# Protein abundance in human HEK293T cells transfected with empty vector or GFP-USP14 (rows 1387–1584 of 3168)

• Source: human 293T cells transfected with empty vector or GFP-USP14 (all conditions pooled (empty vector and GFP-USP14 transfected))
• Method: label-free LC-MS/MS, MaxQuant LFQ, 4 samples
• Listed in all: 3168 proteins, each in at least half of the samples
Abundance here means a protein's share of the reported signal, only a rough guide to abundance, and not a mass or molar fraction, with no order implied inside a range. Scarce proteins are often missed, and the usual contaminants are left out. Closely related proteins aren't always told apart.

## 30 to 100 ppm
• Aladin (AAAS) [Q9NRG9]
• L-aminoadipate-semialdehyde dehydrogenase-phosphopantetheinyl transferase (AASDHPPT) [Q9NRN7]
• Complex I assembly factor ACAD9, mitochondrial (ACAD9) [Q9H845]
• Golgi resident protein GCP60 (ACBD3) [Q9H3P7]
• Mitochondrial inner membrane m-AAA protease component AFG3L2 (AFG3L2) [Q9Y4W6]
• GTP:AMP phosphotransferase AK3, mitochondrial (AK3) [Q9UIJ7]
• Adenylate kinase 4, mitochondrial (AK4) [P27144]
• Mitochondrial 10-formyltetrahydrofolate dehydrogenase (ALDH1L2) [Q3SY69]
• AP-1 complex subunit mu-1 (AP1M1) [Q9BXS5]
• DCC-interacting protein 13-alpha (APPL1) [Q9UKG1]
• Rho guanine nucleotide exchange factor 2 (ARHGEF2) [Q92974]
• AT-rich interactive domain-containing protein 1A (ARID1A) [O14497]
• ADP-ribosylation factor-like protein 3 (ARL3) [P36405]
• Actin-related protein 2/3 complex subunit 1B (ARPC1B) [O15143]
• Plasma membrane calcium-transporting ATPase 1 (ATP2B1) [P20020]
• V-type proton ATPase subunit d 1 (ATP6V0D1) [P61421]
• V-type proton ATPase subunit H (ATP6V1H) [Q9UI12]
• Branched-chain-amino-acid aminotransferase, cytosolic (BCAT1) [P54687]
• Flavin reductase (NADPH) (BLVRB) [P30043]
• Bromodomain-containing protein 2 (BRD2) [P25440]
• Bromodomain-containing protein 4 (BRD4) [O60885]
• Calcium-regulated heat-stable protein 1 (CARHSP1) [Q9Y2V2]
• Histone-arginine methyltransferase CARM1 (CARM1) [Q86X55]
• Coiled-coil domain-containing protein 6 (CCDC6) [Q16204]
• Cilia- and flagella-associated protein 20 (CFAP20) [Q9Y6A4]
• Anamorsin (CIAPIN1) [Q6FI81]
• Cold-inducible RNA-binding protein (CIRBP) [Q14011]
• Clathrin interactor 1 (CLINT1) [Q14677]
• Clustered mitochondria protein homolog (CLUH) [O75153]
• UMP-CMP kinase (CMPK1) [P30085]
• Cytosolic non-specific dipeptidase (CNDP2) [Q96KP4]
• Calponin-3 (CNN3) [Q15417]
• Coatomer subunit zeta-1 (COPZ1) [P61923]
• Cytochrome c oxidase subunit 6C (COX6C) [P09669]
• Carboxypeptidase D (CPD) [O75976]
• Cleavage and polyadenylation specificity factor subunit 2 (CPSF2) [Q9P2I0]
• Cleavage and polyadenylation specificity factor subunit 3 (CPSF3) [Q9UKF6]
• Cullin-2 (CUL2) [Q13617]
• Cullin-5 (CUL5) [Q93034]
• Protein CutA (CUTA) [O60888]
• Dolichyl-diphosphooligosaccharide--protein glycosyltransferase subunit DAD1 (DAD1) [P61803]
• Drebrin-like protein (DBNL) [Q9UJU6]
• mRNA-decapping enzyme 1A (DCP1A) [Q9NPI6]
• N(G),N(G)-dimethylarginine dimethylaminohydrolase 1 (DDAH1) [O94760]
• Discoidin domain-containing receptor 2 (DDR2) [Q16832]
• ATP-dependent RNA helicase DDX42 (DDX42) [Q86XP3]
• Dehydrogenase/reductase SDR family member 7 (DHRS7) [Q9Y394]
• ATP-dependent DNA/RNA helicase DHX36 (DHX36) [Q9H2U1]
• Dimethyladenosine transferase (DIMT1) [Q9UNQ2]
• DnaJ homolog subfamily A member 3, mitochondrial (DNAJA3) [Q96EY1]
• DnaJ homolog subfamily C member 9 (DNAJC9) [Q8WXX5]
• 5-hydroxymethyl-dUMP N-hydrolase (DNPH1) [O43598]
• Desmoglein-2 (DSG2) [Q14126]
• Cytoplasmic dynein 1 intermediate chain 2 (DYNC1I2) [Q13409]
• Dynein light chain roadblock-type 1 (DYNLRB1) [Q9NP97]
• Probable rRNA-processing protein EBP2 (EBNA1BP2) [Q99848]
• Delta(3,5)-Delta(2,4)-dienoyl-CoA isomerase, mitochondrial (ECH1) [Q13011]
• Endothelial differentiation-related factor 1 (EDF1) [O60869]
• Eukaryotic initiation factor 4A-II (EIF4A2) [Q14240]
• Emerin (EMD) [P50402]
• Band 4.1-like protein 3 (EPB41L3) [Q9Y2J2]
• Erlin-2 (ERLIN2) [O94905]
• Exosome complex component RRP4 (EXOSC2) [Q13868]
• Exosome complex component RRP40 (EXOSC3) [Q9NQT5]
• Exosome complex component RRP41 (EXOSC4) [Q9NPD3]
• Exosome complex component RRP45 (EXOSC9) [Q06265]
• Protein flightless-1 homolog (FLII) [Q13045]
• Flotillin-1 (FLOT1) [O75955]
• Lysosomal acid glucosylceramidase (GBA1) [P04062]
• Gamma-glutamyl hydrolase (GGH) [Q92820]
• Glia maturation factor beta (GMFB) [P60983]
• Guanine nucleotide-binding protein G(s) subunit alpha isoforms short (GNAS) [P63092]
• Guanine nucleotide-binding protein G(I)/G(S)/G(O) subunit gamma-12 (GNG12) [Q9UBI6]
• N-acetylglucosamine-6-sulfatase (GNS) [P15586]
• Golgin subfamily A member 2 (GOLGA2) [Q08379]
• Glycerol-3-phosphate dehydrogenase, mitochondrial (GPD2) [P43304]
• Gephyrin (GPHN) [Q9NQX3]
• Glutathione S-transferase kappa 1 (GSTK1) [Q9Y2Q3]
• Glutathione S-transferase Mu 2 (GSTM2) [P28161]
• General transcription factor 3C polypeptide 1 (GTF3C1) [Q12789]
• General transcription factor 3C polypeptide 4 (GTF3C4) [Q9UKN8]
• Holocytochrome c-type synthase (HCCS) [P53701]
• Heme-binding protein 2 (HEBP2) [Q9Y5Z4]
• Beta-hexosaminidase subunit beta (HEXB) [P07686]
• 3-hydroxyisobutyryl-CoA hydrolase, mitochondrial (HIBCH) [Q6NVY1]
• Heat shock 70 kDa protein 14 (HSPA14) [Q0VDF9]
• 17S U2 SnRNP complex component HTATSF1 (HTATSF1) [O43719]
• Protein Red (IK) [Q13123]
• Integrin-linked kinase-associated serine/threonine phosphatase 2C (ILKAP) [Q9H0C8]
• 2-hydroxyacyl-CoA lyase 2 (ILVBL) [A1L0T0]
• Inositol monophosphatase 1 (IMPA1) [P29218]
• Inosine-5'-monophosphate dehydrogenase 1 (IMPDH1) [P20839]
• Integrin beta-1 (ITGB1) [P05556]
• Integral membrane protein 2C (ITM2C) [Q9NQX7]
• Jupiter microtubule associated homolog 2 (JPT2) [Q9H910]
• KRR1 small subunit processome component homolog (KRR1) [Q13601]
• Kynurenine--oxoglutarate transaminase 3 (KYAT3) [Q6YP21]
• Endoribonuclease LACTB2 (LACTB2) [Q53H82]
• Melanoma-associated antigen D2 (MAGED2) [Q9UNF1]
• Myristoylated alanine-rich C-kinase substrate (MARCKS) [P29966]
• Mitochondrial genome maintenance exonuclease 1 (MGME1) [Q9BQP7]
• Mitochondrial pyruvate carrier 2 (MPC2) [O95563]
• Large ribosomal subunit protein mL46 (MRPL46) [Q9H2W6]
• Small ribosomal subunit protein mS27 (MRPS27) [Q92552]
• Small ribosomal subunit protein mS31 (MRPS31) [Q92665]
• Small ribosomal subunit protein uS9m (MRPS9) [P82933]
• MYG1 exonuclease (MYG1) [Q9HB07]
• N-alpha-acetyltransferase 25, NatB auxiliary subunit (NAA25) [Q14CX7]
• BOS complex subunit NCLN (NCLN) [Q969V3]
• NADH dehydrogenase [ubiquinone] 1 alpha subcomplex subunit 13 (NDUFA13) [Q9P0J0]
• NADH dehydrogenase [ubiquinone] 1 alpha subcomplex assembly factor 4 (NDUFAF4) [Q9P032]
• NADH dehydrogenase [ubiquinone] iron-sulfur protein 6, mitochondrial (NDUFS6) [O75380]
• NADH dehydrogenase [ubiquinone] iron-sulfur protein 8, mitochondrial (NDUFS8) [O00217]
• Serine/threonine-protein kinase Nek9 (NEK9) [Q8TD19]
• Omega-amidase NIT2 (NIT2) [Q9NQR4]
• Nucleolar protein 6 (NOL6) [Q9H6R4]
• Nucleolar protein 14 (NOP14) [P78316]
• Nuclear pore complex protein Nup214 (NUP214) [P35658]
• Protein kinase C and casein kinase substrate in neurons protein 2 (PACSIN2) [Q9UNF0]
• Serine/threonine-protein kinase PAK 2 (PAK2) [Q13177]
• Prenylcysteine oxidase 1 (PCYOX1) [Q9UHG3]
• Programmed cell death protein 6 (PDCD6) [O75340]
• Pyridoxal kinase (PDXK) [O00764]
• Protein pelota homolog (PELO) [Q9BRX2]
• Prefoldin subunit 1 (PFDN1) [O60925]
• ATP-dependent 6-phosphofructokinase, platelet type (PFKP) [Q01813]
• Glycerol-3-phosphate phosphatase (PGP) [A6NDG6]
• Serine/threonine-protein kinase N2 (PKN2) [Q16513]
• DNA-directed RNA polymerases I and III subunit RPAC1 (POLR1C) [O15160]
• Suppressor of SWI4 1 homolog (PPAN) [Q9NQ55]
• Protein phosphatase methylesterase 1 (PPME1) [Q9Y570]
• Serine/threonine-protein phosphatase PP1-gamma catalytic subunit (PPP1CC) [P36873]
• Protein phosphatase 1 regulatory subunit 7 (PPP1R7) [Q15435]
• cAMP-dependent protein kinase type I-alpha regulatory subunit (PRKAR1A) [P10644]
• Protein arginine N-methyltransferase 3 (PRMT3) [O60678]
• U4/U6 small nuclear ribonucleoprotein Prp3 (PRPF3) [O43395]
• Protein PRRC2A (PRRC2A) [P48634]
• Serine/threonine-protein phosphatase 2A activator (PTPA) [Q15257]
• KH domain-containing RNA-binding protein QKI (QKI) [Q96PU8]
• Queuosine 5'-phosphate N-glycosylase/hydrolase (QNG1) [Q5T6V5]
• Ras-related protein Rab-1B (RAB1B/RAB1C) [Q9H0U4]
• Rab3 GTPase-activating protein catalytic subunit (RAB3GAP1) [Q15042]
• Rab3 GTPase-activating protein non-catalytic subunit (RAB3GAP2) [Q9H2M9]
• Double-strand-break repair protein rad21 homolog (RAD21) [O60216]
• RNA-binding protein 10 (RBM10) [P98175]
• RNA-binding protein 12B (RBM12B) [Q8IXT5]
• Replication factor C subunit 2 (RFC2) [P35250]
• Telomere-associated protein RIF1 (RIF1) [Q5UIP0]
• Ribulose-phosphate 3-epimerase (RPE) [Q96AT9]
• Large ribosomal subunit protein eL42 (RPL36A/RPL36AL) [P83881]
• Ribosomal protein uL30-like (RPL7L1) [Q6DKI1]
• Small ribosomal subunit protein eS28 (RPS28) [P62857]
• Small ribosomal subunit protein uS14 (RPS29) [P62273]
• Ribonucleoside-diphosphate reductase subunit M2 (RRM2) [P31350]
• U3 small nucleolar RNA-interacting protein 2 (RRP9) [O43818]
• Small COPII coat GTPase SAR1A (SAR1A) [Q9NR31]
• SR-related and CTD-associated factor 4 (SCAF4) [O95104]
• Lysosome membrane protein 2 (SCARB2) [Q14108]
• SEC23-interacting protein (SEC23IP) [Q9Y6Y8]
• Selenide, water dikinase 1 (SEPHS1) [P49903]
• Adapter SH3BGRL (SH3BGRL) [O75368]
• Superkiller complex protein 8 (SKIC8) [Q9GZS3]
• Solute carrier family 12 member 2 (SLC12A2) [P55011]
• Mitochondrial dicarboxylate carrier (SLC25A10) [Q9UBX3]
• Small acidic protein (SMAP) [O00193]
• Structural maintenance of chromosomes flexible hinge domain-containing protein 1 (SMCHD1) [A6NHR9]
• U1 small nuclear ribonucleoprotein C (SNRPC) [P09234]
• Sorting nexin-3 (SNX3) [O60493]
• Serine/arginine-rich splicing factor 5 (SRSF5) [Q13243]
• Stathmin-2 (STMN2) [Q93045]
• Stomatin (STOM) [P27105]
• Succinate--CoA ligase [ADP/GDP-forming] subunit alpha, mitochondrial (SUCLG1) [P53597]
• Synapse-associated protein 1 (SYAP1) [Q96A49]
• Transducin beta-like protein 2 (TBL2) [Q9Y4P3]
• Testis-expressed protein 10 (TEX10) [Q9NXF1]
• Transmembrane 9 superfamily member 3 (TM9SF3) [Q9HD45]
• Transmembrane emp24 domain-containing protein 5 (TMED5) [Q9Y3A6]
• Transportin-3 (TNPO3) [Q9Y5L0]
• Thyroid receptor-interacting protein 6 (TRIP6) [Q15654]
• Multifunctional methyltransferase subunit TRM112-like protein (TRMT112) [Q9UI30]
• Elongation factor Ts, mitochondrial (TSFM) [P43897]
• Tetraspanin-6 (TSPAN6) [O43657]
• Tetratricopeptide repeat protein 1 (TTC1) [Q99614]
• (E3-independent) E2 ubiquitin-conjugating enzyme (UBE2O) [Q9C0C9]
• E3 ubiquitin-protein ligase UBR4 (UBR4) [Q5T4S7]
• E3 UFM1-protein ligase 1 (UFL1) [O94874]
• Ubiquitin-fold modifier 1 (UFM1) [P61960]
• Uroporphyrinogen decarboxylase (UROD) [P06132]
• Ubiquitin carboxyl-terminal hydrolase 39 (USP39) [Q53GS9]
• U3 small nucleolar RNA-associated protein 15 homolog (UTP15) [Q8TED0]
• Small subunit processome component 20 homolog (UTP20) [O75691]
• Vesicle-associated membrane protein 3 (VAMP3) [Q15836]
• WD repeat-containing protein 26 (WDR26) [Q9H7D7]
• Xaa-Pro aminopeptidase 1 (XPNPEP1) [Q9NQW7]
• Tyrosine--tRNA ligase, mitochondrial (YARS2) [Q9Y2Z4]
• YTH domain-containing family protein 2 (YTHDF2) [Q9Y5A9]
• Zinc finger CCCH-type antiviral protein 1 (ZC3HAV1) [Q7Z2W4]
• Protein ZNRD2 (ZNRD2) [O60232]